## TPO3 Polyamine transporter 3 in Saccharomyces cerevisiae [Q06451]

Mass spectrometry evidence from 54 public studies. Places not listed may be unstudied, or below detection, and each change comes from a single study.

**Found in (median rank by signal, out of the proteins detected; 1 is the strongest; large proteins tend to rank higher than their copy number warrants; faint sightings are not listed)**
- colonies: no. 1400 of 2500 (1 study)
- cultured cells: no. 1700 of 3700 (39 studies, middle half 1300 to 1900)

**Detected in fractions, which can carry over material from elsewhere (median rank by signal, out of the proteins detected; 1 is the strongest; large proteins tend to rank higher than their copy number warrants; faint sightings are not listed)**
- cultured cells, ER membranes, Rtn1 immunoisolation: no. 220 of 2300 (1 study)
- cultured cells, ER membranes, Elo3 immunoisolation: no. 270 of 2100 (1 study)
- cultured cells, carbonate-washed membranes: no. 420 of 2900 (1 study)
- cultured cells, vacuolar membrane: no. 410 of 2600 (1 study)
- cultured cells, 12,000 g pellet: no. 580 of 3600 (1 study)
- cultured cells, 6,000 g pellet: no. 640 of 4000 (1 study)
- cultured cells, 3,000 g pellet: no. 740 of 3900 (1 study)
- cultured cells, 1,000 g pellet: no. 740 of 3900 (1 study)
- cultured cells, mitochondria: no. 700 of 3000 (3 studies, 500 to 880)
- cultured cells, crude membranes: no. 980 of 3500 (1 study)

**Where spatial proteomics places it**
- plasma membrane: yeast cells

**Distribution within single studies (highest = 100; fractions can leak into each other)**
- fractions of cultured cells: ER membranes, Rtn1 immunoisolation 100, carbonate-washed membranes 86, crude membranes 40, whole 17
- fractions of cultured cells: 6,000 g pellet 100, 3,000 g pellet 94, 1,000 g pellet 88, 12,000 g pellet 80, down to 24,000 g pellet 19

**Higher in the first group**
- 37 °C for 60 min vs 25 °C, wild type, in Saccharomyces cerevisiae cells: 2.4x (n=3)

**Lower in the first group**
- Zeocin vs untreated, in wild-type cells, in chromatin fraction of alpha-factor G1-arrested Saccharomyces cerevisiae cells: 1.6x (n=3)
- PMR1 deletion vs wild type, in Saccharomyces cerevisiae cells grown on synthetic minimal glucose medium for 24 h: 1.4x (n=3)
- ethanol vs glucose as carbon source, wild type, in Saccharomyces cerevisiae cells: quantified only in WT glucose (n=4)

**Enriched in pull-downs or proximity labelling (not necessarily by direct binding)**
- Pwp2-GFP pull-down vs GFP alone, both with empty vector, in GFP-Trap pull-downs from baker's yeast cells: quantified only in Pwp2 ev (n=4)
- V5-Pdr3 pull-down vs untagged control, both under import stress, in anti-V5 pull-downs of V5-Pdr3 from W303 yeast cells vs anti-V5 pull-downs from W303 yeast cells (no V5 tag control): 3.9x (n=2)

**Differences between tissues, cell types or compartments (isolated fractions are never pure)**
- Elo3-isolated ER membranes vs whole cell lysate, in Saccharomyces cerevisiae cells expressing Elo3 bait grown in SCD complete medium: 17x higher (n=3)
- Rtn1-isolated ER membranes vs whole cell lysate, in Saccharomyces cerevisiae cells expressing Rtn1 bait grown in SCD complete medium: 14x higher (n=3)

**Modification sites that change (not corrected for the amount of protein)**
- S101 phosphorylation (Q06451): nitrogen starvation vs exponential growth, wild type, in Saccharomyces cerevisiae wild-type cells grown in synthetic dextrose complete medium: 2.5x lower (n=6)
- S106 phosphorylation (Q06451): nitrogen starvation vs exponential growth, wild type, in Saccharomyces cerevisiae wild-type cells grown in synthetic dextrose complete medium: 2.6x lower (n=6)
- S110 phosphorylation (Q06451): nitrogen starvation vs exponential growth, wild type, in Saccharomyces cerevisiae wild-type cells grown in synthetic dextrose complete medium: 1.7x lower (n=6)
- S132 phosphorylation (Q06451): 8 days of starvation vs exponential growth, both untreated, in Saccharomyces cerevisiae cells grown in SD medium: quantified only in exponential untreated (n=3)
- S132 phosphorylation (Q06451): starvation vs exponential growth, in Saccharomyces cerevisiae BY4741 cells: 13x lower (n=2)
- S55 phosphorylation (Q06451): rapamycin for 1 h vs untreated, in npr1 deletion cells, in Saccharomyces cerevisiae cells grown in synthetic dextrose complete medium: 1.7x lower (n=3)
- S55 phosphorylation (Q06451): heat shock vs exponential growth, both untreated, in Saccharomyces cerevisiae cells grown in SD medium: 6.2x higher (n=3)
- S55 phosphorylation (Q06451): nitrogen starvation vs exponential growth, wild type, in Saccharomyces cerevisiae wild-type cells grown in synthetic dextrose complete medium: 2.4x lower (n=6)
- S55 phosphorylation (Q06451): starvation vs exponential growth, in Saccharomyces cerevisiae BY4741 cells: 5.5x lower (n=2)
- S63 phosphorylation (Q06451): nitrogen starvation vs exponential growth, wild type, in Saccharomyces cerevisiae wild-type cells grown in synthetic dextrose complete medium: 2.3x lower (n=6)
- S75 phosphorylation (Q06451): nitrogen starvation vs exponential growth, wild type, in Saccharomyces cerevisiae wild-type cells grown in synthetic dextrose complete medium: 2.5x lower (n=6)
- T105 phosphorylation (Q06451): nitrogen starvation vs exponential growth, wild type, in Saccharomyces cerevisiae wild-type cells grown in synthetic dextrose complete medium: 3.7x lower (n=6)
- T107 phosphorylation (Q06451): rapamycin for 1 h vs untreated, in npr1 deletion cells, in Saccharomyces cerevisiae cells grown in synthetic dextrose complete medium: 1.5x higher (n=3)
- T114 phosphorylation (Q06451): nitrogen starvation vs exponential growth, wild type, in Saccharomyces cerevisiae wild-type cells grown in synthetic dextrose complete medium: 1.7x lower (n=6)
- T48 phosphorylation (Q06451): nitrogen starvation vs exponential growth, wild type, in Saccharomyces cerevisiae wild-type cells grown in synthetic dextrose complete medium: 4.1x lower (n=6)
- T50 phosphorylation (Q06451): Ppz1 overexpression vs wild type, 240 min in galactose, in Saccharomyces cerevisiae BY4741 and GAL1-PPZ1 strain cells grown on raffinose and shifted to galactose: 4.5x higher (n=4)
- T50 phosphorylation (Q06451): rim15 deletion vs wild type, both treated with rapamycin for 1 h, in Saccharomyces cerevisiae cells grown in synthetic dextrose complete medium: 2.2x higher (n=3)
- T50 phosphorylation (Q06451): npr1 deletion vs wild type, both treated with rapamycin for 1 h, in Saccharomyces cerevisiae cells grown in synthetic dextrose complete medium: 6.6x lower (n=3)
- T50 phosphorylation (Q06451): heat shock vs exponential growth, both untreated, in Saccharomyces cerevisiae cells grown in SD medium: 9.3x higher (n=3)
- T50 phosphorylation (Q06451): nitrogen starvation vs exponential growth, wild type, in Saccharomyces cerevisiae wild-type cells grown in synthetic dextrose complete medium: 1.9x lower (n=6)
- T50 phosphorylation (Q06451): starvation vs exponential growth, in Saccharomyces cerevisiae BY4741 cells: 6.2x lower (n=2)
- T52 phosphorylation (Q06451): heat shock vs exponential growth, both untreated, in Saccharomyces cerevisiae cells grown in SD medium: 8x higher (n=3)
- T52 phosphorylation (Q06451): starvation vs exponential growth, in Saccharomyces cerevisiae BY4741 cells: 6.1x lower (n=2)
- T98 phosphorylation (Q06451): nitrogen starvation vs exponential growth, wild type, in Saccharomyces cerevisiae wild-type cells grown in synthetic dextrose complete medium: 3x lower (n=6)